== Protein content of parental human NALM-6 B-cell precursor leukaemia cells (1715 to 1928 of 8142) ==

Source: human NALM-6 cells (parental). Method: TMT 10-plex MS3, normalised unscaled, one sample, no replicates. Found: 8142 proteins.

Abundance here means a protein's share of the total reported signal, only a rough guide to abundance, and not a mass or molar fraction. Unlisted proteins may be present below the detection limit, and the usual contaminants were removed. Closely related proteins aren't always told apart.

• RBM19  0.016%
• ERP44  0.016%
• REPS1  0.016%
• CLTA  0.016%
• ZNF609  0.016%
• HLA-DRA  0.016%
• LARS2  0.016%
• XRCC1  0.016%
• UBXN7  0.016%
• UBAP2  0.016%
• NCOR2  0.016%
• NBN  0.016%
• ECI2  0.016%
• RPS14  0.016%
• TYMS  0.016%
• NELFA  0.016%
• HEXB  0.016%
• MON2  0.016%
• TMF1  0.016%
• NUF2  0.016%
• MORF4L1  0.016%
• C21orf59  0.016%
• PTGES2  0.016%
• ARHGAP4  0.016%
• GEMIN4  0.016%
• DTYMK  0.016%
• RBBP4  0.016%
• DDX20  0.016%
• SPAG5  0.016%
• MSH6  0.016%
• ARHGAP1  0.016%
• CKB  0.016%
• GATM  0.016%
• EVL  0.016%
• SBF1  0.016%
• NOA1  0.016%
• CYB5R3  0.016%
• CYFIP1  0.016%
• COG3  0.016%
• SEH1L  0.016%
• PDXDC1  0.016%
• EIF4E  0.016%
• SLU7  0.016%
• AL136295.1  0.016%
• BTAF1  0.016%
• CDC27  0.016%
• TWF2  0.016%
• SUZ12  0.016%
• CHEK1  0.016%
• ENO2  0.016%
• SLC25A11  0.016%
• PANK4  0.016%
• STT3B  0.016%
• NMD3  0.016%
• WDR46  0.016%
• TMSB10  0.016%
• ANLN  0.016%
• SERPINB6  0.016%
• SF3B4  0.015%
• TAOK3  0.015%
• COL4A3BP  0.015%
• NCLN  0.015%
• AKAP8L  0.015%
• MICAL3  0.015%
• CDYL  0.015%
• MOGS  0.015%
• PINX1  0.015%
• ATP5IF1  0.015%
• PSMB7  0.015%
• CENPC  0.015%
• WRNIP1  0.015%
• MRPS5  0.015%
• CAPNS1  0.015%
• TUBB6  0.015%
• COMMD3-BMI1  0.015%
• NUTF2  0.015%
• FAF2  0.015%
• SNRPD3  0.015%
• PTPRF  0.015%
• KIF14  0.015%
• ELOB  0.015%
• GOT1  0.015%
• MYO5C  0.015%
• DLST  0.015%
• PIKFYVE  0.015%
• CHD2  0.015%
• COG1  0.015%
• RCOR1  0.015%
• BCAT2  0.015%
• PIP4K2B  0.015%
• ZFC3H1  0.015%
• NVL  0.015%
• GNL1  0.015%
• KIF1B  0.015%
• PPIL2  0.015%
• SPCS2  0.015%
• MAP4K4  0.015%
• RIC8A  0.015%
• NEDD1  0.015%
• INTS4  0.015%
• PPIE  0.015%
• DNAJC10  0.015%
• KAT8  0.015%
• UBE2K  0.015%
• YME1L1  0.015%
• KIF23  0.015%
• ARFGAP3  0.015%
• EXOC5  0.015%
• MTF2  0.015%
• ARHGAP35  0.015%
• YY1  0.015%
• BLVRB  0.015%
• RREB1  0.015%
• RPF2  0.015%
• CAMSAP1  0.015%
• SAR1A  0.015%
• MPI  0.015%
• SYNRG  0.015%
• PPP1R7  0.015%
• MED12  0.015%
• CNTRL  0.015%
• DAAM1  0.015%
• PRIM2  0.015%
• STXBP3  0.015%
• RABL6  0.015%
• FLOT1  0.015%
• TACC1  0.015%
• TBC1D15  0.015%
• TMEM214  0.015%
• SDE2  0.015%
• HM13  0.015%
• RPIA  0.015%
• UTP18  0.015%
• USP13  0.015%
• ANK1  0.015%
• SRGAP2  0.015%
• CTNND1  0.015%
• ILKAP  0.015%
• WASF2  0.015%
• EP400  0.015%
• STXBP1  0.015%
• ARMC6  0.015%
• SEC23A  0.015%
• MFAP1  0.015%
• DCAF13  0.015%
• LIG4  0.015%
• CD109  0.015%
• ATP6V1E1  0.015%
• GTF2F2  0.015%
• PSMB5  0.015%
• RPA2  0.015%
• TTC4  0.015%
• RNASEH2B  0.015%
• SRCAP  0.015%
• HIP1  0.015%
• ESYT2  0.015%
• CTAGE5  0.015%
• ACSL4  0.015%
• MAP3K4  0.015%
• ANXA7  0.015%
• NT5C2  0.015%
• SRPRB  0.015%
• MRPL12  0.015%
• FAM50A  0.015%
• PSMB8  0.015%
• EXOC1  0.015%
• C2CD5  0.015%
• GPATCH4  0.015%
• CRLF3  0.015%
• RPL38  0.015%
• CNOT2  0.015%
• LANCL1  0.015%
• LEMD3  0.015%
• AK4  0.015%
• GLYR1  0.015%
• NF1  0.015%
• GPS1  0.015%
• SMAP2  0.015%
• NMI  0.015%
• MIOS  0.015%
• TRIR  0.015%
• CCDC6  0.015%
• MTPAP  0.015%
• RAB35  0.015%
• SETDB1  0.015%
• MRPS31  0.015%
• CRYZ  0.015%
• HDHD5  0.015%
• ZNF512  0.015%
• DLG1  0.014%
• NOL6  0.014%
• C1orf123  0.014%
• TRMT1L  0.014%
• ZNF644  0.014%
• RPRD1A  0.014%
• ERLIN2  0.014%
• HEATR5B  0.014%
• ARGLU1  0.014%
• PPFIBP1  0.014%
• MBNL1  0.014%
• TNFAIP3  0.014%
• TRAPPC8  0.014%
• GABPA  0.014%
• HSD17B12  0.014%
• SLC25A1  0.014%
• ABCB7  0.014%
• POLR1E  0.014%
• KIF20B  0.014%
• REXO2  0.014%
• ALDH6A1  0.014%
• SAMD9  0.014%
• SUGP1  0.014%
• WRN  0.014%
• NUSAP1  0.014%